# 5563955 (Serine/threonine-protein phosphatase) in Aedes aegypti

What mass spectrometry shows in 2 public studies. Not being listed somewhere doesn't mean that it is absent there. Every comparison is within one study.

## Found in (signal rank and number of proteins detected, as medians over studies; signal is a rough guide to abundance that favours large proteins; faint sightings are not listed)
  Aag-2 cells | no. 720 of 1400 (1 study)
  Aag-2 cells (Aedes aegypti with Chikungunya virus) | no. 690 of 1300 (1 study)
  testis (Aedes aegypti with Wolbachia pipientis) | no. 1500 of 2400 (1 study)